Homo sapiens WD repeat-containing protein 44 (WDR44) (entries 1 to 269 of 808)

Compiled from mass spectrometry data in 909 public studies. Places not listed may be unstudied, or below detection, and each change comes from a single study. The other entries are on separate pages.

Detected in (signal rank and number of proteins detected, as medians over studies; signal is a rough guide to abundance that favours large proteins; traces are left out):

  blood platelets [rank 190 of 2600 (4 studies, 120 to 270)]
  platelets [rank 300 of 3100 (7 studies, 220 to 1400)]
  HMy2.C1R cells [rank 570 of 7700 (1 study)]
  pleura [rank 510 of 5500 (1 study)]
  HCCLM3 cells [rank 570 of 5800 (1 study)]
  LM2 cells [rank 640 of 7400 (1 study)]
  urothelial cells [rank 650 of 7500 (1 study)]
  urothelial cells (Homo sapiens with BK polyomavirus) [rank 670 of 7500 (1 study)]
  cultured breast cell line [rank 650 of 6900 (1 study)]
  iPSC-derived retinal pigment epithelium [rank 680 of 7600 (1 study)]
  A549-hACE2 cells (Homo sapiens with Severe acute respiratory syndrome coronavirus 2) [rank 650 of 6700 (1 study)]
  A549-hACE2 cells [rank 660 of 6700 (1 study)]
  MRC-5 cells (Homo sapiens with Simian adenovirus Y25 with Severe acute respiratory syndrome coronavirus 2) [rank 630 of 5900 (1 study)]
  testis [rank 650 of 5700 (1 study)]
  KBM-7 cells [rank 810 of 7500 (1 study)]
  osteosarcoma cells [rank 790 of 7100 (1 study)]
  hippocampal graft (Homo sapiens with Mus musculus) [rank 820 of 7600 (1 study)]
  iPSC-derived neuronal cells [rank 900 of 7600 (1 study)]
  peripheral blood mononuclear cells [rank 820 of 6100 (4 studies, 110 to 1500)]
  mammary xenograft tumor (Homo sapiens with Mus musculus) [rank 950 of 8100 (1 study)]
  fibroblasts (Homo sapiens with Murine respirovirus) [rank 950 of 7300 (1 study)]
  B cells [rank 790 of 4900 (2 studies, 430 to 1100)]
  JJN-3 cells [rank 1000 of 8400 (1 study)]
  cervical squamous cell carcinoma cells [rank 910 of 6300 (1 study)]
  osteoblasts [rank 1000 of 7100 (1 study)]
  mesangial cells [rank 1000 of 6800 (1 study)]
  naive pluripotent stem cells [rank 800 of 4300 (1 study)]
  renal proximal tubular epithelial cells [rank 1100 of 7500 (1 study)]
  prefrontal cortex [rank 1100 of 8500 (1 study)]
  CD4+CCR6+ T cells [rank 880 of 5000 (1 study)]
  renal proximal tubular epithelial cells (Homo sapiens with BK polyomavirus) [rank 1100 of 7500 (1 study)]
  ovarian clear cell carcinoma cells [rank 1000 of 6100 (1 study)]
  LPS141 cells [rank 1000 of 6600 (1 study)]
  Flp-In 293 cells [rank 1100 of 7700 (1 study)]
  kidney tubular epithelial cells [rank 1200 of 9200 (1 study)]
  iPSC-derived neural cells [rank 1200 of 8300 (1 study)]
  NCI-H929 cells [rank 1200 of 8500 (1 study)]
  SNU-423 cells [rank 1100 of 6600 (1 study)]
  GSC456 glioblastoma stem cells [rank 1100 of 7000 (1 study)]
  premotor cortex [rank 820 of 3700 (1 study)]
  HFFF-TERT fibroblasts (Homo sapiens with Human betaherpesvirus 5) [rank 1200 of 7000 (2 studies, 770 to 1600)]
  HFFF2 cells [rank 1200 of 6700 (1 study)]
  THP-1 macrophages (Homo sapiens with Vaccinia virus) [rank 1300 of 7200 (1 study)]
  SCC13 cells [rank 1000 of 4400 (1 study)]
  NCI-H292 cells [rank 1200 of 6000 (1 study)]
  HFFF2 cells (Homo sapiens with Human betaherpesvirus 5) [rank 1300 of 6800 (1 study)]
  luminal progenitor cells [rank 1200 of 5800 (1 study)]
  nasal mucosa [rank 1000 of 4000 (1 study)]
  white matter [rank 960 of 3600 (3 studies, 920 to 1800)]
  bone marrow mesenchymal stem cells [rank 1200 of 5500 (2 studies, 1100 to 1300)]
  NCI-H1568 cells [rank 1400 of 7200 (1 study)]
  spleen [rank 920 of 3200 (1 study)]
  cardiac fibroblasts [rank 1000 of 3900 (1 study)]
  cerebral cortex [rank 1200 of 5500 (5 studies, 1000 to 2400)]
  NALM-6 cells [rank 1500 of 8100 (1 study)]
  A-498 cells [rank 1400 of 7400 (1 study)]
  giant cell tumor of bone cells [rank 1400 of 7000 (1 study)]
  COR-L24 cells [rank 1500 of 8500 (1 study)]
  thrombus [rank 600 of 1200 (1 study)]
  blood serum [rank 640 of 1300 (1 study)]
  motor cortex [rank 980 of 3000 (1 study)]
  HPAF-II cells [rank 1200 of 4900 (1 study)]
  hESC-derived organoids [rank 1500 of 7200 (1 study)]
  memory T cells [rank 1400 of 5500 (1 study)]
  hippocampus [rank 1200 of 4100 (4 studies, 700 to 2200)]
  induced neurons [rank 1600 of 7600 (3 studies, 470 to 2300)]
  RC-K8 cells [rank 1600 of 7800 (1 study)]
  LM3 cells [rank 1300 of 5300 (1 study)]
  A549 cells (Homo sapiens with Simian adenovirus Y25 with Severe acute respiratory syndrome coronavirus 2) [rank 1500 of 6400 (1 study)]
  intestine [rank 860 of 2200 (1 study)]
  perirhinal cortex [rank 1300 of 4900 (1 study)]
  bone marrow plasma cells [rank 1500 of 5900 (1 study)]
  LNCaP AI cells [rank 1600 of 6700 (1 study)]
  fibroblasts (Homo sapiens with human cytomegalovirus) [rank 1500 of 6600 (1 study)]
  mesenchymal stem cells [rank 1500 of 6300 (3 studies, 1300 to 1700)]
  glioblastoma cells [rank 1600 of 6800 (4 studies, 940 to 3400)]
  HFFF-TERT fibroblasts (Homo sapiens with human cytomegalovirus) [rank 1500 of 5800 (1 study)]
  SK-MEL-28 cells [rank 2000 of 11000 (1 study)]
  HEK293 Flp-In cells [rank 1800 of 8400 (1 study)]
  CD34+ hematopoietic stem/progenitor cells [rank 1600 of 7000 (1 study)]
  synovial membrane [rank 1600 of 7000 (1 study)]
  lymph node perfusate [rank 750 of 1500 (1 study)]
  naive T cells [rank 1400 of 5400 (1 study)]
  HEK293T cells (Homo sapiens with Severe acute respiratory syndrome coronavirus 2) [rank 1400 of 5200 (1 study)]
  occipital artery [rank 1300 of 4200 (1 study)]
  mammary epithelial and breast cancer cell lines [rank 1300 of 4300 (1 study)]
  midbrain organoids [rank 1300 of 4400 (2 studies, 1300 to 1400)]
  foreskin fibroblasts [rank 1400 of 5100 (2 studies, 880 to 2000)]
  leukocytes [rank 590 of 880 (1 study)]
  dorsolateral prefrontal cortex [rank 1100 of 2800 (1 study)]
  germinal vesicle oocytes [rank 1600 of 6000 (1 study)]
  BT-549 cells [rank 1700 of 7000 (3 studies, 1300 to 1800)]
  HFFF-TERT fibroblasts (Homo sapiens with Vaccinia virus) [rank 1700 of 6900 (2 studies, 1600 to 1800)]
  K029A cells [rank 1600 of 6600 (1 study)]
  embryonic stem cells [rank 1700 of 7200 (5 studies, 710 to 2700)]
  LS174T cells [rank 1600 of 6000 (1 study)]
  skin-derived mast cells [rank 1300 of 4100 (1 study)]
  HFFF-TERT fibroblasts [rank 1700 of 6900 (2 studies, 1600 to 1800)]
  NB1 cells [rank 1900 of 8300 (2 studies, 700 to 3000)]
  cortical organoids [rank 1400 of 4900 (4 studies, 300 to 2300)]
  bone marrow mesenchymal stromal cells [rank 1600 of 5800 (1 study)]
  GAMG cells [rank 1700 of 7000 (2 studies, 1500 to 1900)]
  iPSC-derived astrocytes (Homo sapiens with JC polyomavirus) [rank 1800 of 7600 (1 study)]
  LS180 cells [rank 2200 of 11000 (1 study)]
  placenta barrier model [rank 1800 of 7000 (1 study)]
  Flp-In T-REx 293 cells [rank 1900 of 8300 (1 study)]
  meibomian gland carcinoma cells [rank 1300 of 3800 (1 study)]
  pancreatic neuroendocrine neoplasm [rank 1800 of 7000 (1 study)]
  iPSC-derived microglia [rank 1700 of 6500 (3 studies, 1100 to 2300)]
  AC16 cells (Homo sapiens with Severe acute respiratory syndrome coronavirus 2) [rank 1400 of 4400 (1 study)]
  endothelial colony forming cells [rank 2000 of 8300 (1 study)]
  OCI-Ly1 cells [rank 1900 of 7900 (1 study)]
  HLE-B3 cells [rank 1500 of 4600 (1 study)]
  lung microvascular endothelial cells [rank 1500 of 4600 (1 study)]
  cerebral organoids [rank 1800 of 6500 (6 studies, 900 to 2700)]
  A2780 cells [rank 1500 of 4900 (3 studies, 1100 to 2400)]
  A1847 cells [rank 1500 of 4400 (1 study)]
  oocytes [rank 960 of 1900 (1 study)]
  OVCAR-8 cells [rank 1700 of 6300 (2 studies, 930 to 2600)]
  bronchial epithelial cells (Homo sapiens with Severe acute respiratory syndrome-related coronavirus) [rank 1600 of 5400 (1 study)]
  neutrophils [rank 1300 of 3200 (3 studies, 1100 to 2500)]
  hTERT RPE-1 cells [rank 1900 of 7100 (3 studies, 630 to 2300)]
  HaCaT cells (Homo sapiens with Human alphaherpesvirus 1) [rank 1700 of 5800 (1 study)]
  T-ALL cells [rank 1900 of 7500 (1 study)]
  MDA-MB-468 cells [rank 1800 of 6700 (3 studies, 1200 to 2400)]
  BJ-5ta cells [rank 1800 of 6400 (1 study)]
  1BR3-hTERT cells [rank 1900 of 7400 (1 study)]
  U251 cells [rank 1700 of 5400 (3 studies, 1600 to 2100)]
  Capan-2 cells [rank 1600 of 4900 (1 study)]
  MRC-5 cells [rank 1600 of 4700 (2 studies, 660 to 2500)]
  pancreatic cancer cells [rank 1900 of 7000 (2 studies, 1100 to 2700)]
  BT-20 cells [rank 1800 of 6000 (2 studies, 1400 to 2200)]
  iPSC-derived dopaminergic neurons [rank 2100 of 8800 (1 study)]
  aortic smooth muscle cells [rank 1700 of 5300 (1 study)]
  frontal cortex [rank 1400 of 3900 (4 studies, 990 to 1800)]
  bronchoalveolar lavage fluid [rank 1000 of 2000 (1 study)]
  temporal lobe [rank 1400 of 3800 (1 study)]
  iPSC-derived cortical neurons [rank 1700 of 5500 (2 studies, 390 to 3000)]
  bronchial epithelial cells (Homo sapiens with Severe acute respiratory syndrome coronavirus 2) [rank 1700 of 5400 (1 study)]
  valve interstitial cells [rank 2000 of 7600 (1 study)]
  substantia nigra [rank 1600 of 5000 (2 studies, 1500 to 1800)]
  A549-ACE2 cells [rank 1800 of 5700 (3 studies, 1300 to 3600)]
  stem cell-derived cerebral organoids [rank 1800 of 5600 (1 study)]
  monocytes [rank 1400 of 3400 (2 studies, 930 to 1800)]
  A549-ACE2 cells (Homo sapiens with Severe acute respiratory syndrome coronavirus 2) [rank 1800 of 5700 (3 studies, 1200 to 3600)]
  entorhinal cortex [rank 1700 of 4800 (1 study)]
  KCNR cells [rank 2200 of 8700 (1 study)]
  blood neutrophils [rank 1500 of 3800 (7 studies, 1000 to 1800)]
  AsPC-1 cells [rank 1800 of 5300 (2 studies, 1300 to 2200)]
  olfactory bulb [rank 1300 of 3000 (2 studies, 1200 to 1400)]
  A549 cells (Homo sapiens with Severe acute respiratory syndrome coronavirus 2) [rank 1900 of 6000 (2 studies, 1700 to 2000)]
  KM12L4a cells [rank 1800 of 5600 (1 study)]
  2-cell embryo [rank 1900 of 6100 (1 study)]
  cholangiocytes [rank 2100 of 7500 (1 study)]
  SNU-C5 cells (Homo sapiens with Escherichia coli) [rank 2400 of 9100 (1 study)]
  T24 cells [rank 2200 of 7700 (2 studies, 1100 to 3300)]
  HEK293T cells [rank 1800 of 5400 (43 studies, middle half 1200 to 2300)]
  pancreatic cancer cell lines [rank 1500 of 3500 (1 study)]
  colon submucosa/wall [rank 1400 of 3000 (1 study)]
  Ewing sarcoma cells [rank 2100 of 7300 (1 study)]
  skin mast cells [rank 1300 of 2900 (1 study)]
  temporal cortex [rank 1700 of 4800 (2 studies, 1600 to 1900)]
  SNU-C5 cells [rank 2200 of 8000 (1 study)]
  tear fluid [rank 1400 of 3200 (2 studies, 1200 to 1700)]
  urothelial tumor cells [rank 1500 of 3700 (1 study)]
  WI-38 cells [rank 1300 of 2500 (1 study)]
  TT cells [rank 2300 of 8100 (1 study)]
  meninges [rank 1200 of 2400 (1 study)]
  LX-2 cells [rank 2200 of 7300 (2 studies, 2100 to 2200)]
  adipose tissue mast cells [rank 1400 of 3000 (1 study)]
  ARPE-19 cells [rank 2100 of 6600 (2 studies, 1200 to 2900)]
  induced pluripotent stem cells [rank 2200 of 7700 (15 studies, middle half 1800 to 2800)]
  D283 Med cells [rank 2500 of 9600 (1 study)]
  trophoblast stem cells [rank 1700 of 4400 (1 study)]
  PSN1 cells [rank 2400 of 8900 (1 study)]
  head and neck squamous cell carcinoma tumor [rank 2400 of 9200 (1 study)]
  glioblastoma tumor [rank 1400 of 3100 (1 study)]
  CD4+ T cells [rank 1900 of 5300 (2 studies, 1600 to 2200)]
  bronchial epithelial cells [rank 1800 of 4600 (2 studies, 1600 to 1900)]
  dermal microvascular endothelial cells [rank 2100 of 6700 (2 studies, 930 to 3300)]
  OPM-2 cells [rank 2300 of 8100 (1 study)]
  urothelial tumoroids [rank 1600 of 3800 (1 study)]
  stem cell-derived cardiomyocyte aggregates [rank 1600 of 4000 (1 study)]
  1321N1 cells [rank 2700 of 11000 (1 study)]
  neurons [rank 2000 of 5800 (1 study)]
  pancreatic islets [rank 1800 of 4700 (3 studies, 1500 to 3300)]
  NT2-D1 cells [rank 1800 of 4800 (1 study)]
  retinal pigment epithelium [rank 2200 of 7100 (1 study)]
  monocyte-derived macrophages [rank 2000 of 5800 (3 studies, 1700 to 2800)]
  kidney [rank 2100 of 6400 (1 study)]
  glioma stem cells [rank 2500 of 8500 (2 studies, 2300 to 2600)]
  middle temporal gyrus [rank 1500 of 3200 (1 study)]
  cerebellum [rank 1600 of 3700 (4 studies, 1400 to 2700)]
  SCaBER cells [rank 2000 of 5400 (1 study)]
  Huh7 cells [rank 2400 of 8200 (5 studies, 260 to 4600)]
  TEX cells [rank 2200 of 6800 (1 study)]
  K562 cells [rank 2100 of 6100 (21 studies, middle half 1300 to 2400)]
  induced regulatory T cells [rank 1600 of 3500 (1 study)]
  thymus [rank 1500 of 3100 (1 study)]
  mature monocyte-derived dendritic cells (Homo sapiens with human herpesvirus 1) [rank 1700 of 3800 (1 study)]
  conventional CD4+ T cells [rank 1500 of 3000 (1 study)]
  CD3+ T cells [rank 1500 of 3100 (1 study)]
  pancreatic tumor [rank 2500 of 8200 (2 studies, 2400 to 2600)]
  HEK293 cells [rank 2200 of 6600 (39 studies, middle half 1600 to 3400)]
  medulloblastoma tumor [rank 2500 of 8300 (1 study)]
  MAST109 cells [rank 2600 of 8700 (1 study)]
  SET-2 cells [rank 2100 of 5900 (1 study)]
  regulatory T cells [rank 1500 of 3100 (1 study)]
  mature monocyte-derived dendritic cells [rank 1700 of 3800 (1 study)]
  T cells [rank 1800 of 4200 (4 studies, 1500 to 2500)]
  cancer cell lines [rank 2300 of 6900 (2 studies, 1800 to 2800)]
  MDA-MB-415 cells [rank 1800 of 4000 (1 study)]
  A375R cells [rank 2100 of 5600 (1 study)]
  synovial fibroblasts [rank 1800 of 4100 (2 studies, 1500 to 2100)]
  OECM-1 cells [rank 2300 of 6700 (1 study)]
  RKO cells [rank 2300 of 7000 (5 studies, 890 to 2900)]
  fibroblasts [rank 2300 of 7000 (4 studies, 920 to 4200)]
  sensorimotor cortex [rank 1600 of 3200 (1 study)]
  MIA PaCa-2 cells [rank 2200 of 6100 (8 studies, middle half 1800 to 3100)]
  Hs 578T cells [rank 2100 of 5600 (2 studies, 1100 to 3100)]
  dentate gyrus [rank 2000 of 4900 (1 study)]
  Mast97 cells [rank 2600 of 8700 (1 study)]
  PC-3 and PC-3M cells [rank 1400 of 2600 (1 study)]
  monocyte-derived mature dendritic cells (Homo sapiens with Human alphaherpesvirus 1) [rank 1800 of 3900 (1 study)]
  podocytes [rank 1500 of 2900 (1 study)]
  coronary artery endothelial cells [rank 2000 of 4700 (3 studies, 1600 to 2700)]
  SKOV3-IP1 cells [rank 2200 of 6300 (1 study)]
  SW620 cells [rank 2300 of 6700 (4 studies, 1800 to 3000)]
  HaCaT cells [rank 2400 of 7100 (4 studies, 1700 to 2900)]
  coronary artery smooth muscle cells [rank 1700 of 3600 (2 studies, 1700 to 1800)]
  PANC-1 cells [rank 2300 of 6600 (5 studies, 1200 to 3400)]
  embryoid bodies [rank 2400 of 7200 (1 study)]
  brain [rank 1900 of 4500 (4 studies, 1500 to 2700)]
  cancer-associated fibroblasts [rank 2400 of 6700 (2 studies, 1400 to 3300)]
  MCF-7 cells [rank 2400 of 6900 (15 studies, middle half 1500 to 3100)]
  HFF-1 cells (Homo sapiens with Human betaherpesvirus 5) [rank 2100 of 5100 (1 study)]
  double-positive cells [rank 2200 of 5800 (1 study)]
  HEL92.1.7 cells [rank 2200 of 5800 (1 study)]
  Hep3B2.1-7 cells [rank 2400 of 6600 (1 study)]
  activated CD4+ T cells [rank 1700 of 3400 (1 study)]
  CaOV3 cells [rank 2100 of 5000 (1 study)]
  SK-BR-3 cells [rank 2200 of 5700 (2 studies, 1600 to 2800)]
  HCT116 cells [rank 2300 of 6000 (24 studies, middle half 1600 to 2700)]
  T-REx-293 cells [rank 2500 of 7100 (2 studies, 2000 to 2900)]
  liver sinusoidal endothelial cells [rank 2400 of 6800 (1 study)]
  cultured cancer cells [rank 2700 of 8300 (1 study)]
  SiHa cells (Homo sapiens with Human papillomavirus type 16) [rank 1900 of 3900 (1 study)]
  MDA-MB-231 cells [rank 2100 of 5200 (26 studies, middle half 1300 to 2500)]
  trophectoderm-like cells [rank 2800 of 8600 (1 study)]
  umbilical vein endothelial cells [rank 2300 of 5900 (3 studies, 2100 to 3100)]
  EA.hy926 cells [rank 2600 of 7900 (2 studies, 2400 to 2900)]
  tumor [rank 2400 of 6200 (1 study)]
  MDA-MB-231-LM2 cells [rank 2200 of 5600 (1 study)]
  iPSC-derived astrocytes [rank 2500 of 6800 (4 studies, 1600 to 4300)]
  H460 cells [rank 2400 of 6500 (1 study)]
  HAP1 cells [rank 2500 of 7100 (10 studies, middle half 1700 to 3200)]
  AC16 cells [rank 2400 of 6500 (2 studies, 2100 to 2700)]
  left ventricle [rank 2400 of 6200 (3 studies, 1400 to 3200)]
  CA1 region of hippocampus [rank 2200 of 5300 (1 study)]
  prostate cancer cells [rank 2600 of 7100 (3 studies, 540 to 4600)]
  monocyte-derived mature dendritic cells [rank 1900 of 3900 (1 study)]
  kidney tubulointerstitium [rank 2500 of 6800 (1 study)]
  A549 cells (Homo sapiens with Influenza A virus) [rank 2600 of 7100 (4 studies, 1700 to 2900)]
  differentiated neural progenitor cells [rank 2400 of 5900 (1 study)]
  macrophages [rank 1900 of 3900 (1 study)]
  DAOY cells [rank 2600 of 7000 (1 study)]
  skeletal muscle myotubes [rank 1800 of 3400 (2 studies, 1300 to 2200)]
  KGN cells [rank 2100 of 4600 (2 studies, 1900 to 2200)]
  MCF7 and T47D cells [rank 2700 of 7400 (1 study)]